# Leaf proteins of African rice Oryza glaberrima cv. CG14 after seven days of drought versus well-watered plants

Oryza glaberrima is the rice species domesticated in West Africa, and CG14 is a cultivar with a sequenced genome. Greenhouse-grown plants were held at 40% of soil field capacity for seven days and their leaves were compared with those of well-watered plants.

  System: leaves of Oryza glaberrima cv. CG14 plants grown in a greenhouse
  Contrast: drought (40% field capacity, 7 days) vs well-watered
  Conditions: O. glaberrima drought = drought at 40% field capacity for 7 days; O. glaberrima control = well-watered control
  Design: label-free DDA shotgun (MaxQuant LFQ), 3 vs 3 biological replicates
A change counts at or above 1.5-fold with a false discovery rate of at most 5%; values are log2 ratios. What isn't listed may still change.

Of 1219 proteins tested, 1 was higher and 1 lower in “O. glaberrima drought” than in “O. glaberrima control”.

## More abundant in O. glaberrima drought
symbol	protein name	log2 fold change	same direction in	q
OsI_37168	Ferritin	+3.2	3/3	0.006

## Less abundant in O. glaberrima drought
gene or accession	description	log2 fold change	same direction in	q
A2YIM5	40S ribosomal protein S18	-1.5	3/3	0.04

Ferritin, a plastid iron-storage protein that limits iron-driven oxidative damage, rises strongly under drought. The cytosolic ribosomal protein S18 falls, in line with a general reduction of protein synthesis in water-stressed leaves.